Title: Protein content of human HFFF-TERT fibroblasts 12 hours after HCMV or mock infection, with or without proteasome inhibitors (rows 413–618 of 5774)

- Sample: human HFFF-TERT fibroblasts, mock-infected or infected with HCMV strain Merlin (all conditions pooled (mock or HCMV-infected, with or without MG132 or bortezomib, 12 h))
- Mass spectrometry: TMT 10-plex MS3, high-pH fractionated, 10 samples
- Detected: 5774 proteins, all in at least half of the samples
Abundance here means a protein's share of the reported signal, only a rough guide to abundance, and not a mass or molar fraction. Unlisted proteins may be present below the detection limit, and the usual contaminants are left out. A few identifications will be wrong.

- AKR1A1, Aldo-keto reductase family 1 member A1 [P14550] | 0.047%
- UACA, Uveal autoantigen with coiled-coil domains and ankyrin repeats [Q9BZF9] | 0.047%
- ACAT2, Acetyl-CoA acetyltransferase, cytosolic [Q9BWD1] | 0.046%
- HSPA2, Heat shock-related 70 kDa protein 2 [P54652] | 0.046%
- FLII, Protein flightless-1 homolog [Q13045] | 0.046%
- RDX, Radixin [P35241] | 0.046%
- PTGS1, Prostaglandin G/H synthase 1 [P23219] | 0.046%
- ILF2, Interleukin enhancer-binding factor 2 [Q12905] | 0.046%
- COMT, Catechol O-methyltransferase [P21964] | 0.046%
- SMARCA1, SWI/SNF-related matrix-associated actin-dependent regulator of chromatin subfamily A member 1 [P28370] | 0.046%
- IDH2, Isocitrate dehydrogenase [NADP], mitochondrial [P48735] | 0.046%
- ABCE1, ATP-binding cassette sub-family E member 1 [P61221] | 0.046%
- DOCK7, Dedicator of cytokinesis protein 7 [Q96N67] | 0.046%
- SSRP1, FACT complex subunit SSRP1 [Q08945] | 0.046%
- ARPC1B, Actin-related protein 2/3 complex subunit 1B [O15143] | 0.046%
- EHD3, EH domain-containing protein 3 [Q9NZN3] | 0.046%
- ACADVL, Very long-chain specific acyl-CoA dehydrogenase, mitochondrial [P49748] | 0.045%
- PABPC4, Polyadenylate-binding protein 4 [Q13310] | 0.045%
- NAA15, N-alpha-acetyltransferase 15, NatA auxiliary subunit [Q9BXJ9] | 0.045%
- PDS5B, Sister chromatid cohesion protein PDS5 homolog B [Q9NTI5] | 0.045%
- SMS, Spermine synthase [P52788] | 0.045%
- NAMPT, Nicotinamide phosphoribosyltransferase [P43490] | 0.045%
- SMCHD1, Structural maintenance of chromosomes flexible hinge domain-containing protein 1 [A6NHR9] | 0.045%
- IFIT1, Antiviral innate immune response effector IFIT1 [P09914] | 0.045%
- PSMA6, Proteasome subunit alpha type-6 [P60900] | 0.045%
- OLA1, Obg-like ATPase 1 [Q9NTK5] | 0.045%
- MCM2, DNA replication licensing factor MCM2 [P49736] | 0.045%
- DHX15, ATP-dependent RNA helicase DHX15 [O43143] | 0.045%
- TMOD3, Tropomodulin-3 [Q9NYL9] | 0.045%
- PPP2R1A, Serine/threonine-protein phosphatase 2A 65 kDa regulatory subunit A alpha isoform [P30153] | 0.044%
- CTSD, Cathepsin D [P07339] | 0.044%
- PDCD6IP, Programmed cell death 6-interacting protein [Q8WUM4] | 0.044%
- GLS, Glutaminase kidney isoform, mitochondrial [O94925] | 0.044%
- TMX3, Protein disulfide-isomerase TMX3 [Q96JJ7] | 0.044%
- LMO7, LIM domain only protein 7 [Q8WWI1] | 0.044%
- EIF3CL, Eukaryotic translation initiation factor 3 subunit C-like protein [B5ME19] | 0.044%
- TFRC, Transferrin receptor protein 1 [P02786] | 0.044%
- DLST, Dihydrolipoyllysine-residue succinyltransferase component of 2-oxoglutarate dehydrogenase complex, mitochondrial [P36957] | 0.044%
- HNRNPA3, Heterogeneous nuclear ribonucleoprotein A3 [P51991] | 0.044%
- WARS1, Tryptophan--tRNA ligase, cytoplasmic [P23381] | 0.044%
- DIAPH1, Protein diaphanous homolog 1 [O60610] | 0.044%
- PRPF6, Pre-mRNA-processing factor 6 [O94906] | 0.044%
- RPN2, Dolichyl-diphosphooligosaccharide--protein glycosyltransferase subunit 2 [P04844] | 0.044%
- EIF5B, Eukaryotic translation initiation factor 5B [O60841] | 0.044%
- TLN2, Talin-2 [Q9Y4G6] | 0.044%
- DIS3, Exosome complex exonuclease RRP44 [Q9Y2L1] | 0.043%
- ESD, S-formylglutathione hydrolase [P10768] | 0.043%
- CNDP2, Cytosolic non-specific dipeptidase [Q96KP4] | 0.043%
- ADAR, Double-stranded RNA-specific adenosine deaminase [P55265] | 0.043%
- TXNDC5, Thioredoxin domain-containing protein 5 [Q8NBS9] | 0.043%
- ACSL4, Long-chain-fatty-acid--CoA ligase 4 [O60488] | 0.043%
- H3C1, Histone H3.1 [P68431] | 0.043%
- RANGAP1, Ran GTPase-activating protein 1 [P46060] | 0.043%
- MYH11, Myosin-11 [P35749] | 0.043%
- GTF2I, General transcription factor II-I [P78347] | 0.043%
- VPS35, Vacuolar protein sorting-associated protein 35 [Q96QK1] | 0.043%
- RTN4, Reticulon-4 [Q9NQC3] | 0.042%
- KIF5B, Kinesin-1 heavy chain [P33176] | 0.042%
- RPL30, Large ribosomal subunit protein eL30 [P62888] | 0.042%
- CAPZA2, F-actin-capping protein subunit alpha-2 [P47755] | 0.042%
- UCHL1, Ubiquitin carboxyl-terminal hydrolase isozyme L1 [P09936] | 0.042%
- PHB1, Prohibitin 1 [P35232] | 0.042%
- PRDX5, Peroxiredoxin-5, mitochondrial [P30044] | 0.042%
- G3BP1, Ras GTPase-activating protein-binding protein 1 [Q13283] | 0.042%
- NOMO2, BOS complex subunit NOMO2 [Q5JPE7] | 0.042%
- DARS1, Aspartate--tRNA ligase, cytoplasmic [P14868] | 0.042%
- IQGAP3, Ras GTPase-activating-like protein IQGAP3 [Q86VI3] | 0.041%
- PSMA1, Proteasome subunit alpha type-1 [P25786] | 0.041%
- FKBP10, Peptidyl-prolyl cis-trans isomerase FKBP10 [Q96AY3] | 0.041%
- DDX21, Nucleolar RNA helicase 2 [Q9NR30] | 0.041%
- PALM2AKAP2, PALM2-AKAP2 fusion protein [Q9Y2D5] | 0.041%
- CBX1, Chromobox protein homolog 1 [P83916] | 0.041%
- PARP14, Protein mono-ADP-ribosyltransferase PARP14 [Q460N5] | 0.041%
- ATP5PD, ATP synthase peripheral stalk subunit d, mitochondrial [O75947] | 0.041%
- COPE, Coatomer subunit epsilon [O14579] | 0.041%
- PLXNB2, Plexin-B2 [O15031] | 0.041%
- IMMT, MICOS complex subunit MIC60 [Q16891] | 0.041%
- CS, Citrate synthase, mitochondrial [O75390] | 0.041%
- HSD17B10, 3-hydroxyacyl-CoA dehydrogenase type-2 [Q99714] | 0.041%
- PPIB, Peptidyl-prolyl cis-trans isomerase B [P23284] | 0.041%
- VAPA, Vesicle-associated membrane protein-associated protein A [Q9P0L0] | 0.041%
- FLOT1, Flotillin-1 [O75955] | 0.041%
- SNX6, Sorting nexin-6 [Q9UNH7] | 0.041%
- CSPG4, Chondroitin sulfate proteoglycan 4 [Q6UVK1] | 0.041%
- CYCS, Cytochrome c [P99999] | 0.04%
- ABCF1, ATP-binding cassette sub-family F member 1 [Q8NE71] | 0.04%
- RPL23, Large ribosomal subunit protein uL14 [P62829] | 0.04%
- PREP, Prolyl endopeptidase [P48147] | 0.04%
- ERP44, Endoplasmic reticulum resident protein 44 [Q9BS26] | 0.04%
- ADSS2, Adenylosuccinate synthetase isozyme 2 [P30520] | 0.04%
- DDX6, Probable ATP-dependent RNA helicase DDX6 [P26196] | 0.04%
- SMC2, Structural maintenance of chromosomes protein 2 [O95347] | 0.04%
- TPM2, Tropomyosin beta chain [P07951] | 0.04%
- RPS18, Small ribosomal subunit protein uS13 [P62269] | 0.04%
- RPL11, Large ribosomal subunit protein uL5 [P62913] | 0.04%
- RPL13A, Large ribosomal subunit protein uL13 [P40429] | 0.04%
- ARHGDIA, Rho GDP-dissociation inhibitor 1 [P52565] | 0.04%
- SAR1A, Small COPII coat GTPase SAR1A [Q9NR31] | 0.04%
- ACO2, Aconitate hydratase, mitochondrial [Q99798] | 0.04%
- CUTA, Protein CutA [O60888] | 0.04%
- HNRNPF, Heterogeneous nuclear ribonucleoprotein F [P52597] | 0.039%
- PAICS, Bifunctional phosphoribosylaminoimidazole carboxylase/phosphoribosylaminoimidazole succinocarboxamide synthetase [P22234] | 0.039%
- MYO1B, Unconventional myosin-Ib [O43795] | 0.039%
- TNC, Tenascin [P24821] | 0.039%
- BANF1, Barrier-to-autointegration factor [O75531] | 0.039%
- NSF, Vesicle-fusing ATPase [P46459] | 0.039%
- RPS15A, Small ribosomal subunit protein uS8 [P62244] | 0.039%
- BTF3, Transcription factor BTF3 [P20290] | 0.039%
- EIF2S2, Eukaryotic translation initiation factor 2 subunit 2 [P20042] | 0.039%
- STAT1, Signal transducer and activator of transcription 1-alpha/beta [P42224] | 0.039%
- ACO1, Cytoplasmic aconitate hydratase [P21399] | 0.039%
- IFI16, Gamma-interferon-inducible protein 16 [Q16666] | 0.039%
- RPS24, Small ribosomal subunit protein eS24 [P62847] | 0.039%
- WASHC2A, WASH complex subunit 2A [Q641Q2] | 0.039%
- EIF3L, Eukaryotic translation initiation factor 3 subunit L [Q9Y262] | 0.039%
- UBE2I, SUMO-conjugating enzyme UBC9 [P63279] | 0.039%
- TOP1, DNA topoisomerase 1 [P11387] | 0.039%
- AKR1B1, Aldo-keto reductase family 1 member B1 [P15121] | 0.039%
- RCN2, Reticulocalbin-2 [Q14257] | 0.039%
- IPO7, Importin-7 [O95373] | 0.038%
- PHGDH, D-3-phosphoglycerate dehydrogenase [O43175] | 0.038%
- RAN, GTP-binding nuclear protein Ran [P62826] | 0.038%
- CRYBG1, Beta/gamma crystallin domain-containing protein 1 [Q9Y4K1] | 0.038%
- PAK2, Serine/threonine-protein kinase PAK 2 [Q13177] | 0.038%
- RPS16, Small ribosomal subunit protein uS9 [P62249] | 0.038%
- AIMP1, Aminoacyl tRNA synthase complex-interacting multifunctional protein 1 [Q12904] | 0.038%
- MYO5A, Unconventional myosin-Va [Q9Y4I1] | 0.038%
- PSMA7, Proteasome subunit alpha type-7 [O14818] | 0.038%
- COPS2, COP9 signalosome complex subunit 2 [P61201] | 0.038%
- VDAC2, Non-selective voltage-gated ion channel VDAC2 [P45880] | 0.038%
- MTHFD1L, Monofunctional C1-tetrahydrofolate synthase, mitochondrial [Q6UB35] | 0.038%
- GPD2, Glycerol-3-phosphate dehydrogenase, mitochondrial [P43304] | 0.038%
- PEBP1, Phosphatidylethanolamine-binding protein 1 [P30086] | 0.038%
- ANXA4, Annexin A4 [P09525] | 0.038%
- API5, Apoptosis inhibitor 5 [Q9BZZ5] | 0.038%
- HUWE1, E3 ubiquitin-protein ligase HUWE1 [Q7Z6Z7] | 0.038%
- ILK, Scaffold protein ILK [Q13418] | 0.038%
- EPS8, Epidermal growth factor receptor kinase substrate 8 [Q12929] | 0.038%
- CUL3, Cullin-3 [Q13618] | 0.038%
- CACYBP, Calcyclin-binding protein [Q9HB71] | 0.037%
- RPS13, Small ribosomal subunit protein uS15 [P62277] | 0.037%
- COL6A2, Collagen alpha-2(VI) chain [P12110] | 0.037%
- ARL8B, ADP-ribosylation factor-like protein 8B [Q9NVJ2] | 0.037%
- CNOT1, CCR4-NOT transcription complex subunit 1 [A5YKK6] | 0.037%
- RAD50, DNA repair protein RAD50 [Q92878] | 0.037%
- SRP72, Signal recognition particle subunit SRP72 [O76094] | 0.037%
- ASNS, Asparagine synthetase [glutamine-hydrolyzing] [P08243] | 0.037%
- PXN, Paxillin [P49023] | 0.037%
- PTGS2, Prostaglandin G/H synthase 2 [P35354] | 0.037%
- MYH14, Myosin-14 [Q7Z406] | 0.037%
- RPL22, Large ribosomal subunit protein eL22 [P35268] | 0.037%
- PSMA3, Proteasome subunit alpha type-3 [P25788] | 0.037%
- UBC, Polyubiquitin-C [P0CG48] | 0.036%
- DNAJA2, DnaJ homolog subfamily A member 2 [O60884] | 0.036%
- LAMB2, Laminin subunit beta-2 [P55268] | 0.036%
- LGALS3, Galectin-3 [P17931] | 0.036%
- ERAP1, Endoplasmic reticulum aminopeptidase 1 [Q9NZ08] | 0.036%
- HOOK3, Protein Hook homolog 3 [Q86VS8] | 0.036%
- RAB1B, Ras-related protein Rab-1B [Q9H0U4] | 0.036%
- MCM7, DNA replication licensing factor MCM7 [P33993] | 0.036%
- PCBP1, Poly(rC)-binding protein 1 [Q15365] | 0.036%
- CTNND1, Catenin delta-1 [O60716] | 0.036%
- PRMT1, Protein arginine N-methyltransferase 1 [Q99873] | 0.036%
- LIMA1, LIM domain and actin-binding protein 1 [Q9UHB6] | 0.036%
- VARS1, Valine--tRNA ligase [P26640] | 0.036%
- OAT, Ornithine aminotransferase, mitochondrial [P04181] | 0.036%
- UTP20, Small subunit processome component 20 homolog [O75691] | 0.035%
- ATP1A1, Sodium/potassium-transporting ATPase subunit alpha-1 [P05023] | 0.035%
- RPL8, Large ribosomal subunit protein uL2 [P62917] | 0.035%
- CSE1L, Exportin-2 [P55060] | 0.035%
- TSG101, Tumor susceptibility gene 101 protein [Q99816] | 0.035%
- SRRT, Serrate RNA effector molecule homolog [Q9BXP5] | 0.035%
- COPS5, COP9 signalosome complex subunit 5 [Q92905] | 0.035%
- CTNNB1, Catenin beta-1 [P35222] | 0.035%
- AP2M1, AP-2 complex subunit mu [Q96CW1] | 0.035%
- ATP2B4, Plasma membrane calcium-transporting ATPase 4 [P23634] | 0.035%
- GLO1, Lactoylglutathione lyase [Q04760] | 0.035%
- SERPINE2, Glia-derived nexin [P07093] | 0.035%
- MIF, Macrophage migration inhibitory factor [P14174] | 0.035%
- ATL3, Atlastin-3 [Q6DD88] | 0.035%
- NUCB2, Nucleobindin-2 [P80303] | 0.035%
- TP53BP1, TP53-binding protein 1 [Q12888] | 0.035%
- RAP1GDS1, Rap1 GTPase-GDP dissociation stimulator 1 [P52306] | 0.035%
- ZYX, Zyxin [Q15942] | 0.035%
- H1-0, Histone H1.0 [P07305] | 0.035%
- NIBAN2, Protein Niban 2 [Q96TA1] | 0.035%
- HERC4, Probable E3 ubiquitin-protein ligase HERC4 [Q5GLZ8] | 0.034%
- SMC4, Structural maintenance of chromosomes protein 4 [Q9NTJ3] | 0.034%
- PSMA4, Proteasome subunit alpha type-4 [P25789] | 0.034%
- ARF3, ADP-ribosylation factor 3 [P61204] | 0.034%
- SUPT6H, Transcription elongation factor SPT6 [Q7KZ85] | 0.034%
- S100A4, Protein S100-A4 [P26447] | 0.034%
- KPNA3, Importin subunit alpha-4 [O00505] | 0.034%
- YWHAB, 14-3-3 protein beta/alpha [P31946] | 0.034%
- NUP98, Nuclear pore complex protein Nup98-Nup96 [P52948] | 0.034%
- KHSRP, Far upstream element-binding protein 2 [Q92945] | 0.034%
- STK10, Serine/threonine-protein kinase 10 [O94804] | 0.034%
- ACAT1, Acetyl-CoA acetyltransferase, mitochondrial [P24752] | 0.034%
- RPL31, Large ribosomal subunit protein eL31 [P62899] | 0.034%
- SNRPB, Small nuclear ribonucleoprotein-associated proteins B and B' [P14678] | 0.034%
- RNPEP, Aminopeptidase B [Q9H4A4] | 0.034%
- HADHB, Trifunctional enzyme subunit beta, mitochondrial [P55084] | 0.034%
- CDC5L, Cell division cycle 5-like protein [Q99459] | 0.034%
- AK2, Adenylate kinase 2, mitochondrial [P54819] | 0.034%
- SMC3, Structural maintenance of chromosomes protein 3 [Q9UQE7] | 0.034%
- PICALM, Phosphatidylinositol-binding clathrin assembly protein [Q13492] | 0.034%